# Lipopolysaccharide-induced tumor necrosis factor-alpha factor (LITAF) in Homo sapiens [Q99732]

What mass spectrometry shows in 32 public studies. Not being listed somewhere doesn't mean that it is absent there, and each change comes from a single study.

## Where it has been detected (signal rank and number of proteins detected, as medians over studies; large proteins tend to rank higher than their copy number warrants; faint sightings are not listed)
- microglia [no. 690 of 7200 (1 study)]
- iPSC-derived macrophages [no. 1600 of 9100 (1 study)]
- A549-ACE2 cells [no. 1700 of 5700 (1 study)]
- A549-ACE2 cells (Homo sapiens with Severe acute respiratory syndrome coronavirus 2) [no. 1700 of 5700 (1 study)]
- A549-ACE2 cells (Homo sapiens with Severe acute respiratory syndrome-related coronavirus) [no. 1700 of 5700 (1 study)]
- blood neutrophils [no. 1500 of 4200 (4 studies, 460 to 2500)]
- VL-17A cells [no. 2100 of 6100 (1 study)]
- low-density neutrophils [no. 2000 of 3200 (1 study)]
- A549 cells (Homo sapiens with Influenza A virus) [no. 3400 of 7300 (2 studies)]
- A549 cells [no. 3900 of 8700 (4 studies, 2900 to 5600)]
- Merkel cell carcinoma xenograft tumor (Homo sapiens with Mus musculus) [no. 5400 of 11000 (1 study)]
- leukemic stem/progenitor cells [no. 4800 of 7800 (1 study)]
- MelJuSo cells [no. 4400 of 6700 (1 study)]
- DLD-1 cells [no. 5400 of 9300 (2 studies, 4600 to 6200)]
- mobilized peripheral blood CD34+ cells [no. 5300 of 8300 (1 study)]
- lymphoma cell lines [no. 5700 of 9100 (1 study)]

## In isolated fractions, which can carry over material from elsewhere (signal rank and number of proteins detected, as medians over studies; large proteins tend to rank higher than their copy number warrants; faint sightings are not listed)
- ARPE-19 cells, extracellular vesicles [no. 68 of 1700 (1 study)]
- ARPE-19 cells, late endosomes [no. 130 of 2400 (1 study)]
- ARPE-19 cells, early endosomes [no. 260 of 2600 (1 study)]
- THP-1 macrophages, lipid droplets [no. 420 of 1600 (1 study)]

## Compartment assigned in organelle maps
- plasma membrane [U2OS cells]

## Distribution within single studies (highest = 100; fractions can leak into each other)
- SK-MEL-1 cells 100, G-361 cells 82, SH-4 cells 55, RPMI-7951 cells 30, down to A375 cells 16

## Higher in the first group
- term vs second trimester gestation — extracellular vesicles isolated from human amniotic fluid — 2.9x (n=6)
- alpha variant SARS-CoV-2 (7 days) vs not infected — human Calu-3 lung adenocarcinoma cells — 1.3x (n=3)
- RSL3 vs vehicle (DMSO) — human HT-1080 fibrosarcoma cells — 1.3x (n=3)
- passage 0 vs day 17 of differentiation — human induced pluripotent stem cells differentiated into keratinocytes in culture — 2.1x (n=5)
- 10 nM R1881 vs ethanol vehicle — human LNCaP cells grown in charcoal-stripped serum medium — 1.5x (n=3)
- DOT1L inhibitor plus EZH2 inhibitor vs DMSO — human OCI-Ly18 diffuse large B cell lymphoma cells — 1.6x (n=4)
- 10 µM TBBPA vs DMSO (8 days) — in vitro differentiated human SGBS adipocytes — 2.4x (n=4)
- 10 µM TCBPA vs DMSO (8 days) — in vitro differentiated human SGBS adipocytes — 1.7x (n=4)

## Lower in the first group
- 22Rv1 prostate cancer cells vs benign RWPE-1 cells, both in MEM — human 22Rv1 prostate cancer cells vs human RWPE-1 benign prostate epithelial cells — quantified only in RWPE-1 MEM (n=3)
- day 1 vs day 0 of neuronal differentiation — H9 human embryonic stem cells differentiating into induced neurons by NGN2 induction — 1.5x (n=2)
- day 2 vs day 0 of neuronal differentiation — H9 human embryonic stem cells differentiating into induced neurons by NGN2 induction — 2.6x (n=2)
- day 4 vs day 0 of neuronal differentiation — H9 human embryonic stem cells differentiating into induced neurons by NGN2 induction — 3.5x (n=2)
- day 6 vs day 0 of neuronal differentiation — H9 human embryonic stem cells differentiating into induced neurons by NGN2 induction — 1.9x (n=2); this study has 3 more such comparisons
- day 17 of differentiation vs day 0 — human induced pluripotent stem cells differentiated into keratinocytes in culture — 1.9x (n=5)
- LNCaP prostate cancer cells vs benign RWPE-1 cells, both in MEM — human LNCaP prostate cancer cells vs human RWPE-1 benign prostate epithelial cells — 4.8x (n=3)
- M2c (M-CSF, then IL-10) vs M1 (GM-CSF, then LPS and IFN-γ) — primary human monocyte-derived macrophages differentiated in vitro from blood CD14+ monocytes — 3.6x (n=4)
- PC3 prostate cancer cells vs benign RWPE-1 cells, both in MEM — human PC3 prostate cancer cells vs human RWPE-1 benign prostate epithelial cells — quantified only in RWPE-1 MEM (n=3)
- KSFM vs MEM culture medium in RWPE-1 cells — human RWPE-1 benign prostate epithelial cells — 3.5x (n=3)